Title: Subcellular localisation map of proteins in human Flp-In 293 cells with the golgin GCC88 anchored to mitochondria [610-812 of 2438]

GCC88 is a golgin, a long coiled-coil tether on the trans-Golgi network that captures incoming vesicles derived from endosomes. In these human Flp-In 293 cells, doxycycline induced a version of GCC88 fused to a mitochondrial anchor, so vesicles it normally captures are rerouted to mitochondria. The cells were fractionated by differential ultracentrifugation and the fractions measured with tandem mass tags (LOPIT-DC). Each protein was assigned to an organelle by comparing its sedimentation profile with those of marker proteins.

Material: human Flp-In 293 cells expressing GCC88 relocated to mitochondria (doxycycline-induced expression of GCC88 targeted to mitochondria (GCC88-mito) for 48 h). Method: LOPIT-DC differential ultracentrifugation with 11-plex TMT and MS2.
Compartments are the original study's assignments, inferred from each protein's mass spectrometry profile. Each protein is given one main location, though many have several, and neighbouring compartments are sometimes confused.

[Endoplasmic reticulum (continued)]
GDP-fucose protein O-fucosyltransferase 1 (POFUT1); Protein O-glucosyltransferase 1 (POGLUT1); Protein O-glucosyltransferase 3 (POGLUT3); Protein O-mannose kinase (POMK); Protein O-mannosyl-transferase 1 (POMT1); NADPH--cytochrome P450 reductase (POR); Peptidyl-prolyl cis-trans isomerase B (PPIB); Peptidyl-prolyl cis-trans isomerase C (PPIC): UniProt's location: cytoplasm; Phosphatidylserine synthase 2 (PTDSS2); Tyrosine-protein phosphatase non-receptor type 1 (PTPN1); Rab-like protein 3 (RABL3); Reticulocalbin-1 (RCN1); Retinol dehydrogenase 10 (RDH10); Retinol dehydrogenase 11 (RDH11); All-trans-retinol 13,14-reductase (RETSAT).
Man(5)GlcNAc(2)-PP-dolichol translocation protein RFT1 (RFT1); Dolichyl-diphosphooligosaccharide--protein glycosyltransferase subunit 1 (RPN1); RUS family member 1 (RUSF1); Stearoyl-CoA desaturase (SCD); Stearoyl-CoA desaturase 5 (SCD5); Sec1 family domain-containing protein 2 (SCFD2); Stromal cell-derived factor 2-like protein 1 (SDF2L1); Signal peptidase complex catalytic subunit SEC11A (SEC11A); Vesicle-trafficking protein SEC22b (SEC22B); Protein transport protein Sec61 subunit beta (SEC61B); Translocation protein SEC62 (SEC62); Translocation protein SEC63 homolog (SEC63); Protein sel-1 homolog 1 (SEL1L); Serpin H1 (SERPINH1); Sphingosine-1-phosphate lyase 1 (SGPL1).
Sphingosine-1-phosphate phosphatase 1 (SGPP1); Sigma non-opioid intracellular receptor 1 (SIGMAR1); Long-chain fatty acid transport protein 2 (SLC27A2); Long-chain fatty acid transport protein 4 (SLC27A4); Acetyl-coenzyme A transporter 1 (SLC33A1); Glucose-6-phosphate exchanger SLC37A4 (SLC37A4); Zinc transporter SLC39A7 (SLC39A7); Sterol O-acyltransferase 1 (SOAT1); Signal peptidase complex subunit 1 (SPCS1); Signal peptidase complex subunit 2 (SPCS2); Signal peptidase complex subunit 3 (SPCS3); Serine palmitoyltransferase 1 (SPTLC1); Serine palmitoyltransferase 2 (SPTLC2); Sterol regulatory element-binding protein 2 (SREBF2); Signal recognition particle receptor subunit alpha (SRPRA).
Signal recognition particle receptor subunit beta (SRPRB); Translocon-associated protein subunit alpha (SSR1); Stromal interaction molecule 1 (STIM1); Stromal interaction molecule 2 (STIM2); Dolichyl-diphosphooligosaccharide--protein glycosyltransferase subunit STT3B (STT3B); Inactive C-alpha-formylglycine-generating enzyme 2 (SUMF2); E3 ubiquitin-protein ligase synoviolin (SYVN1); Antigen peptide transporter 2 (TAP2); Transducin beta-like protein 2 (TBL2); Very-long-chain enoyl-CoA reductase (TECR); Testis-expressed protein 264 (TEX264); Protein THEM6 (THEM6): UniProt's location: secreted; Transmembrane and coiled-coil domain protein 3 (TMCC3); Calcium load-activated calcium channel (TMCO1); Transmembrane emp24 domain-containing protein 5 (TMED5).
Transmembrane protein 245 (TMEM245); Membralin (TMEM259); Transmembrane protein 33 (TMEM33); Transmembrane protein 41A (TMEM41A); Transmembrane protein 43 (TMEM43); Sigma intracellular receptor 2 (TMEM97); Thiol S-methyltransferase TMT1A (TMT1A); Transmembrane and ubiquitin-like domain-containing protein 1 (TMUB1); Transmembrane and ubiquitin-like domain-containing protein 2 (TMUB2); Thioredoxin-related transmembrane protein 1 (TMX1); Thioredoxin-related transmembrane protein 2 (TMX2); Protein disulfide-isomerase TMX3 (TMX3); Torsin-1A (TOR1A); Torsin-1A-interacting protein 2 (TOR1AIP2); Thioredoxin domain-containing protein 12 (TXNDC12).
Thioredoxin domain-containing protein 5 (TXNDC5); S-adenosyl-L-methionine-dependent tRNA 4-demethylwyosine synthase TYW1 (TYW1); Ubiquitin-associated domain-containing protein 2 (UBAC2); UBX domain-containing protein 4 (UBXN4); E3 UFM1-protein ligase 1 (UFL1); Ubiquitin-fold modifier 1 (UFM1): UniProt's location: nucleus and cytoplasm; Ufm1-specific protease 2 (UFSP2); UDP-glucose:glycoprotein glucosyltransferase 1 (UGGT1); 2-hydroxyacylsphingosine 1-beta-galactosyltransferase (UGT8); Vezatin (VEZT): UniProt's location: cell membrane and cell projection; Vitamin K epoxide reductase complex subunit 1-like protein 1 (VKORC1L1); Vacuolar ATPase assembly integral membrane protein VMA21 (VMA21); Vacuolar ATPase assembly protein VMA22 (VMA22); Xyloside xylosyltransferase 1 (XXYLT1); Palmitoyltransferase ZDHHC6 (ZDHHC6).
CAAX prenyl protease 1 homolog (ZMPSTE24).

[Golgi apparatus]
Beta-1,4-N-acetylgalactosaminyltransferase 3 (B4GALNT3); Golgi-resident adenosine 3',5'-bisphosphate 3'-phosphatase (BPNT2); Glycoprotein-N-acetylgalactosamine 3-beta-galactosyltransferase 1 (C1GALT1); Soluble calcium-activated nucleotidase 1 (CANT1); Coiled-coil domain-containing protein 126 (CCDC126): UniProt's location: secreted; Chondroitin sulfate synthase 1 (CHSY1); Chondroitin sulfate N-acetylgalactosaminyltransferase 2 (CSGALNACT2); Divergent protein kinase domain 1A (DIPK1A): UniProt's location: endoplasmic reticulum; Divergent protein kinase domain 2A (DIPK2A); Glycosaminoglycan xylosylkinase (FAM20B); Protein FAM3C (FAM3C): UniProt's location: secreted and cytoplasmic vesicle; Alpha-(1,6)-fucosyltransferase (FUT8); Polypeptide N-acetylgalactosaminyltransferase 1 (GALNT1); Polypeptide N-acetylgalactosaminyltransferase 16 (GALNT16); Polypeptide N-acetylgalactosaminyltransferase 3 (GALNT3); Polypeptide N-acetylgalactosaminyltransferase 4 (GALNT4); Polypeptide N-acetylgalactosaminyltransferase 6 (GALNT6).
N-acetylgalactosaminyltransferase 7 (GALNT7); Beta-galactosidase-1-like protein 2 (GLB1L2): UniProt's location: secreted; D-glucuronyl C5-epimerase (GLCE); Golgi apparatus protein 1 (GLG1); Glycosyltransferase 8 domain-containing protein 1 (GLT8D1); N-acetylglucosamine-1-phosphotransferase subunits alpha/beta (GNPTAB); Golgin subfamily A member 5 (GOLGA5); Golgin subfamily B member 1 (GOLGB1); Golgi integral membrane protein 4 (GOLIM4); Golgi membrane protein 1 (GOLM1); Protein GOLM2 (GOLM2); Heparan sulfate 2-O-sulfotransferase 1 (HS2ST1); Intersectin-1 (ITSN1): UniProt's location: endomembrane system and synapse; Mannosyl-oligosaccharide 1,2-alpha-mannosidase IA (MAN1A1); Mannosyl-oligosaccharide 1,2-alpha-mannosidase IB (MAN1A2); Endoplasmic reticulum mannosyl-oligosaccharide 1,2-alpha-mannosidase (MAN1B1): UniProt's location: endoplasmic reticulum; Alpha-mannosidase 2 (MAN2A1).
Glycoprotein endo-alpha-1,2-mannosidase-like protein (MANEAL); Alpha-1,3-mannosyl-glycoprotein 2-beta-N-acetylglucosaminyltransferase (MGAT1); Alpha-1,6-mannosyl-glycoprotein 2-beta-N-acetylglucosaminyltransferase (MGAT2); Bifunctional heparan sulfate N-deacetylase/N-sulfotransferase 1 (NDST1); GPI-N-acetylgalactosamine transferase PGAP4 (PGAP4); Phosphatidylinositol-binding clathrin assembly protein (PICALM); Sulfhydryl oxidase 2 (QSOX2); Vesicle transport protein SFT2C (SFT2D3); Adenosine 3'-phospho 5'-phosphosulfate transporter 1 (SLC35B2); Solute carrier family 35 member E1 (SLC35E1); Transmembrane 9 superfamily member 4 (TM9SF4); Transmembrane and coiled-coil domain-containing protein 3 (TMCO3); Transmembrane protein 115 (TMEM115); Putative divalent cation/proton antiporter TMEM165 (TMEM165); UbiA prenyltransferase domain-containing protein 1 (UBIAD1); UDP-glucuronic acid decarboxylase 1 (UXS1); Protein YIPF3 (YIPF3).
Protein YIPF4 (YIPF4); Palmitoyltransferase ZDHHC13 (ZDHHC13); Palmitoyltransferase ZDHHC17 (ZDHHC17).

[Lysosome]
Lysosomal acid phosphatase (ACP2); Arylsulfatase A (ARSA); Arylsulfatase B (ARSB); Acid ceramidase (ASAH1); Bis(monoacylglycero)phosphate synthase CLN5 (CLN5); Probable serine carboxypeptidase CPVL (CPVL); Lysosomal protective protein (CTSA); Cathepsin B (CTSB); Dipeptidyl peptidase 1 (CTSC); Cathepsin D (CTSD); Procathepsin L (CTSL); Cathepsin Z (CTSZ); Deoxyribonuclease-2-alpha (DNASE2); Flotillin-1 (FLOT1); Tissue alpha-L-fucosidase (FUCA1); Plasma alpha-L-fucosidase (FUCA2): UniProt's location: secreted; Lysosomal alpha-glucosidase (GAA); N-acetylgalactosamine-6-sulfatase (GALNS); Gamma-glutamyl hydrolase (GGH); Alpha-galactosidase A (GLA); Beta-galactosidase (GLB1); Ganglioside GM2 activator (GM2A); N-acetylglucosamine-6-sulfatase (GNS); Beta-hexosaminidase subunit alpha (HEXA); Beta-hexosaminidase subunit beta (HEXB).
Gamma-interferon-inducible lysosomal thiol reductase (IFI30); Lysosome-associated membrane glycoprotein 1 (LAMP1); Galectin-3-binding protein (LGALS3BP): UniProt's location: secreted and extracellular space; Lysosomal alpha-mannosidase (MAN2B1); Beta-mannosidase (MANBA); Alpha-N-acetylgalactosaminidase (NAGA); Alpha-N-acetylglucosaminidase (NAGLU); Sialidase-1 (NEU1); NHL repeat-containing protein 3 (NHLRC3): UniProt's location: secreted; NPC intracellular cholesterol transporter 2 (NPC2); Lysosomal phospholipase A and acyltransferase (PLA2G15); Putative phospholipase B-like 2 (PLBD2); 5'-3' exonuclease PLD3 (PLD3); Palmitoyl-protein thioesterase 1 (PPT1); Lysosomal Pro-X carboxypeptidase (PRCP); Prosaposin (PSAP); Lysosome membrane protein 2 (SCARB2); Retinoid-inducible serine carboxypeptidase (SCPEP1): UniProt's location: secreted; Sialate O-acetylesterase (SIAE); Serine/threonine-protein kinase 11-interacting protein (STK11IP): UniProt's location: cytoplasm; Tripeptidyl-peptidase 1 (TPP1); Protein tweety homolog 3 (TTYH3): UniProt's location: cell membrane.

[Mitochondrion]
Alanine--tRNA ligase, mitochondrial (AARS2); Alpha-aminoadipic semialdehyde synthase, mitochondrial (AASS); 4-aminobutyrate aminotransferase, mitochondrial (ABAT); ATP-binding cassette sub-family B member 10, mitochondrial (ABCB10); Iron-sulfur clusters transporter ABCB7, mitochondrial (ABCB7); Palmitoyl-protein thioesterase ABHD10, mitochondrial (ABHD10); sn-1-specific diacylglycerol lipase ABHD11 (ABHD11); 3-ketoacyl-CoA thiolase, mitochondrial (ACAA2); Complex I assembly factor ACAD9, mitochondrial (ACAD9); Medium-chain specific acyl-CoA dehydrogenase, mitochondrial (ACADM); Short-chain specific acyl-CoA dehydrogenase, mitochondrial (ACADS).